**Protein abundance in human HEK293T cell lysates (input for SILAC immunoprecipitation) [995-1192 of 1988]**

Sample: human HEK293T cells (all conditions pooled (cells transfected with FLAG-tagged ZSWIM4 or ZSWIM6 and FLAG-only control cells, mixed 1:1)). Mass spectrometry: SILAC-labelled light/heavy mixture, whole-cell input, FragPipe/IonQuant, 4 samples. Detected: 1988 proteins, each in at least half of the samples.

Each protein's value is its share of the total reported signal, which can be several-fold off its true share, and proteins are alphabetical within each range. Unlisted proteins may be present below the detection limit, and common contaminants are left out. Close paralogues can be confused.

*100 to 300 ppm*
symbol	accession	name
ALCAM	Q13740	CD166 antigen
ALYREF	Q86V81	THO complex subunit 4
ARK2N	Q96B23	Protein ARK2N
ARPC5	O15511	Actin-related protein 2/3 complex subunit 5
ASS1	P00966	Argininosuccinate synthase
ATAD3A	Q9NVI7	ATPase family AAA domain-containing protein 3A
C1orf52	Q8N6N3	UPF0690 protein C1orf52
COPRS	Q9NQ92	Coordinator of PRMT5 and differentiation stimulator
DNAJA1	P31689	DnaJ homolog subfamily A member 1
DUSP3	P51452	Dual specificity protein phosphatase 3
ENOPH1	Q9UHY7	Enolase-phosphatase E1
EXOSC3	Q9NQT5	Exosome complex component RRP40
G6PD	P11413	Glucose-6-phosphate 1-dehydrogenase
GINS2	Q9Y248	DNA replication complex GINS protein PSF2
GOLGA5	Q8TBA6	Golgin subfamily A member 5
HMOX1	P09601	Heme oxygenase 1
IFT25	Q9Y547	Intraflagellar transport protein 25 homolog
IK	Q13123	Protein Red
LANCL1	O43813	Glutathione S-transferase LANCL1
NAMPT	P43490	Nicotinamide phosphoribosyltransferase
PALM	O75781	Paralemmin-1
PGD	P52209	6-phosphogluconate dehydrogenase, decarboxylating
POLD3	Q15054	DNA polymerase delta subunit 3
PRIM1	P49642	DNA primase small subunit
PRPF4	O43172	U4/U6 small nuclear ribonucleoprotein Prp4
PUM1	Q14671	Pumilio homolog 1
RFC2	P35250	Replication factor C subunit 2
RSRC1	Q96IZ7	Serine/Arginine-related protein 53
RSRC2	Q7L4I2	Arginine/serine-rich coiled-coil protein 2
SEC63	Q9UGP8	Translocation protein SEC63 homolog
SELENOF	O60613	Selenoprotein F
SNRPD2	P62316	Small nuclear ribonucleoprotein Sm D2
TSFM	P43897	Elongation factor Ts, mitochondrial
UBE2C	O00762	Ubiquitin-conjugating enzyme E2 C
UFC1	Q9Y3C8	Ubiquitin-fold modifier-conjugating enzyme 1
UGGT1	Q9NYU2	UDP-glucose:glycoprotein glucosyltransferase 1

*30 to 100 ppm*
gene	protein_id	description
ACADM	P11310	Medium-chain specific acyl-CoA dehydrogenase, mitochondrial
ACTN1	P12814	Alpha-actinin-1
AHCYL1	O43865	S-adenosylhomocysteine hydrolase-like protein 1
AIFM1	O95831	Apoptosis-inducing factor 1, mitochondrial
ALDH1B1	P30837	Aldehyde dehydrogenase X, mitochondrial
ALKBH5	Q6P6C2	RNA demethylase ALKBH5
ANLN	Q9NQW6	Anillin
AP3D1	O14617	AP-3 complex subunit delta-1
ARL3	P36405	ADP-ribosylation factor-like protein 3
ARMC6	Q6NXE6	Armadillo repeat-containing protein 6
ARMT1	Q9H993	Damage-control phosphatase ARMT1
ATP2B1	P20020	Plasma membrane calcium-transporting ATPase 1
ATP6V1B2	P21281	V-type proton ATPase subunit B, brain isoform
ATP6V1F	Q16864	V-type proton ATPase subunit F
BAG4	O95429	BAG family molecular chaperone regulator 4
BCL10	O95999	B-cell lymphoma/leukemia 10
BOD1L1	Q8NFC6	Biorientation of chromosomes in cell division protein 1-like 1
C11orf98	E9PRG8	Uncharacterized protein C11orf98
CAP1	Q01518	Adenylyl cyclase-associated protein 1
CASC3	O15234	Protein CASC3
CDK9	P50750	Cyclin-dependent kinase 9
CHD1L	Q86WJ1	Chromodomain-helicase-DNA-binding protein 1-like
CLASP2	O75122	CLIP-associating protein 2
CLPB	Q9H078	Mitochondrial disaggregase
CMPK1	P30085	UMP-CMP kinase
CNN3	Q15417	Calponin-3
CSTB	P04080	Cystatin-B
CTNNA1	P35221	Catenin alpha-1
DDX39A	O00148	ATP-dependent RNA helicase DDX39A
DDX6	P26196	Probable ATP-dependent RNA helicase DDX6
DECR1	Q16698	2,4-dienoyl-CoA reductase [(3E)-enoyl-CoA-producing], mitochondrial
DHX15	O43143	ATP-dependent RNA helicase DHX15
DHX30	Q7L2E3	ATP-dependent RNA helicase DHX30
DNAAF5	Q86Y56	Dynein axonemal assembly factor 5
DNAJA2	O60884	DnaJ homolog subfamily A member 2
DNAJB11	Q9UBS4	DnaJ homolog subfamily B member 11
DRAP1	Q14919	Dr1-associated corepressor
DVL2	O14641	Segment polarity protein dishevelled homolog DVL-2
EDC3	Q96F86	Enhancer of mRNA-decapping protein 3
EIF2AK2	P19525	Interferon-induced, double-stranded RNA-activated protein kinase
EIF2B5	Q13144	Translation initiation factor eIF2B subunit epsilon
EIF2S1	P05198	Eukaryotic translation initiation factor 2 subunit 1
EIF3F	O00303	Eukaryotic translation initiation factor 3 subunit F
EIF4E	P06730	Eukaryotic translation initiation factor 4E
EMC2	Q15006	ER membrane protein complex subunit 2
EMD	P50402	Emerin
ERC1	Q8IUD2	ELKS/Rab6-interacting/CAST family member 1
ERP44	Q9BS26	Endoplasmic reticulum resident protein 44
FH	P07954	Fumarate hydratase, mitochondrial
FLNC	Q14315	Filamin-C
GADD45GIP1	Q8TAE8	Large ribosomal subunit protein mL64
GINS4	Q9BRT9	DNA replication complex GINS protein SLD5
GLRX5	Q86SX6	Glutaredoxin-related protein 5, mitochondrial
GOLGA4	Q13439	Golgin subfamily A member 4
GPHN	Q9NQX3	Gephyrin
GPN1	Q9HCN4	GPN-loop GTPase 1
GRHPR	Q9UBQ7	Glyoxylate reductase/hydroxypyruvate reductase
GRIPAP1	Q4V328	GRIP1-associated protein 1
GSPT2	Q8IYD1	Eukaryotic peptide chain release factor GTP-binding subunit ERF3B
GSTO1	P78417	Glutathione S-transferase omega-1
GTF2I	P78347	General transcription factor II-I
GTPBP4	Q9BZE4	GTP-binding protein 4
HDDC3	Q8N4P3	Guanosine-3',5'-bis(diphosphate) 3'-pyrophosphohydrolase MESH1
HDGFL3	Q9Y3E1	Hepatoma-derived growth factor-related protein 3
HEXB	P07686	Beta-hexosaminidase subunit beta
HUWE1	Q7Z6Z7	E3 ubiquitin-protein ligase HUWE1
IGBP1	P78318	Immunoglobulin-binding protein 1
IST1	P53990	IST1 homolog
KDM3B	Q7LBC6	Lysine-specific demethylase 3B
KIF1C	O43896	Kinesin-like protein KIF1C
LAMTOR1	Q6IAA8	Ragulator complex protein LAMTOR1
LNPK	Q9C0E8	Endoplasmic reticulum junction formation protein lunapark
LRBA	P50851	Lipopolysaccharide-responsive and beige-like anchor protein
LRRFIP2	Q9Y608	Leucine-rich repeat flightless-interacting protein 2
MAGOH	P61326	Protein mago nashi homolog
MAP2K4	P45985	Dual specificity mitogen-activated protein kinase kinase 4
MCMBP	Q9BTE3	Mini-chromosome maintenance complex-binding protein
MEPCE	Q7L2J0	7SK snRNA methylphosphate capping enzyme
MGME1	Q9BQP7	Mitochondrial genome maintenance exonuclease 1
MRPL14	Q6P1L8	Large ribosomal subunit protein uL14m
MRPL15	Q9P015	Large ribosomal subunit protein uL15m
MRPL40	Q9NQ50	Large ribosomal subunit protein mL40
MRPL50	Q8N5N7	Large ribosomal subunit protein mL50
MRPS23	Q9Y3D9	Small ribosomal subunit protein mS23
MRPS28	Q9Y2Q9	Small ribosomal subunit protein bS1m
NAPG	Q99747	Gamma-soluble NSF attachment protein
NCAM1	P13591	Neural cell adhesion molecule 1
NDUFS4	O43181	NADH dehydrogenase [ubiquinone] iron-sulfur protein 4, mitochondrial
NDUFV3	P56181	NADH dehydrogenase [ubiquinone] flavoprotein 3, mitochondrial
NEK9	Q8TD19	Serine/threonine-protein kinase Nek9
NELFA	Q9H3P2	Negative elongation factor A
NFXL1	Q6ZNB6	NF-X1-type zinc finger protein NFXL1
NKAP	Q8N5F7	NF-kappa-B-activating protein
NNT	Q13423	NAD(P) transhydrogenase, mitochondrial
NOB1	Q9ULX3	RNA-binding protein NOB1
NT5DC1	Q5TFE4	5'-nucleotidase domain-containing protein 1
NUP214	P35658	Nuclear pore complex protein Nup214
OCLN	Q16625	Occludin
OGFR	Q9NZT2	Opioid growth factor receptor
OTUD6B	Q8N6M0	Deubiquitinase OTUD6B
OXSR1	O95747	Serine/threonine-protein kinase OSR1
PAIP1	Q9H074	Polyadenylate-binding protein-interacting protein 1
PDCD2L	Q9BRP1	Programmed cell death protein 2-like
PDHX	O00330	Pyruvate dehydrogenase protein X component, mitochondrial
PEPD	P12955	Xaa-Pro dipeptidase
PGRMC1	O00264	Membrane-associated progesterone receptor component 1
PHACTR4	Q8IZ21	Phosphatase and actin regulator 4
POLA1	P09884	DNA polymerase alpha catalytic subunit
POLR2A	P24928	DNA-directed RNA polymerase II subunit RPB1
POSTN	Q15063	Periostin
PPIH	O43447	Peptidyl-prolyl cis-trans isomerase H
PPP1R10	Q96QC0	Serine/threonine-protein phosphatase 1 regulatory subunit 10
PPP4R3A	Q6IN85	Serine/threonine-protein phosphatase 4 regulatory subunit 3A
PRRC1	Q96M27	Protein PRRC1
PSMA3	P25788	Proteasome subunit alpha type-3
PSMB1	P20618	Proteasome subunit beta type-1
PSMD8	P48556	26S proteasome non-ATPase regulatory subunit 8
QNG1	Q5T6V5	Queuosine 5'-phosphate N-glycosylase/hydrolase
RAB10	P61026	Ras-related protein Rab-10
RAB14	P61106	Ras-related protein Rab-14
RABL6	Q3YEC7	Rab-like protein 6
RAD50	Q92878	DNA repair protein RAD50
RALA	P11233	Ras-related protein Ral-A
RANGAP1	P46060	Ran GTPase-activating protein 1
RHEB	Q15382	GTP-binding protein Rheb
RPL14	P50914	Large ribosomal subunit protein eL14
RPS15A	P62244	Small ribosomal subunit protein uS8
RUVBL2	Q9Y230	RuvB-like 2
SDHB	P21912	Succinate dehydrogenase [ubiquinone] iron-sulfur subunit, mitochondrial
SEPTIN7	Q16181	Septin-7
SFSWAP	Q12872	Splicing factor, suppressor of white-apricot homolog
SGTB	Q96EQ0	Small glutamine-rich tetratricopeptide repeat-containing protein beta
SLC25A13	Q9UJS0	Electrogenic aspartate/glutamate antiporter SLC25A13, mitochondrial
SLC25A3	Q00325	Solute carrier family 25 member 3
SMARCE1	Q969G3	SWI/SNF-related matrix-associated actin-dependent regulator of chromatin subfamily E member 1
SPAG7	O75391	Sperm-associated antigen 7
SQSTM1	Q13501	Sequestosome-1
SSNA1	O43805	Microtubule nucleation factor SSNA1
SZRD1	Q7Z422	SUZ RNA-binding domain-containing
TAF15	Q92804	TATA-binding protein-associated factor 2N
TERF2IP	Q9NYB0	Telomeric repeat-binding factor 2-interacting protein 1
TFAM	Q00059	Transcription factor A, mitochondrial
TMA16	Q96EY4	Translation machinery-associated protein 16
TMED10	P49755	Transmembrane emp24 domain-containing protein 10
TOP1	P11387	DNA topoisomerase 1
TOP2A	P11388	DNA topoisomerase 2-alpha
TPPP3	Q9BW30	Tubulin polymerization-promoting protein family member 3
TRIP13	Q15645	Pachytene checkpoint protein 2 homolog
TWF1	Q12792	Twinfilin-1
TXNL1	O43396	Thioredoxin-like protein 1
UBE2M	P61081	NEDD8-conjugating enzyme Ubc12
UBL4A	P11441	Ubiquitin-like protein 4A
UBQLN4	Q9NRR5	Ubiquilin-4
UCHL5	Q9Y5K5	Ubiquitin carboxyl-terminal hydrolase isozyme L5
UGDH	O60701	UDP-glucose 6-dehydrogenase
VAMP3	Q15836	Vesicle-associated membrane protein 3
VASP	P50552	Vasodilator-stimulated phosphoprotein
VCL	P18206	Vinculin
VRK1	Q99986	Serine/threonine-protein kinase VRK1
WDR70	Q9NW82	WD repeat-containing protein 70
WNK1	Q9H4A3	Serine/threonine-protein kinase WNK1
YAP1	P46937	Transcriptional coactivator YAP1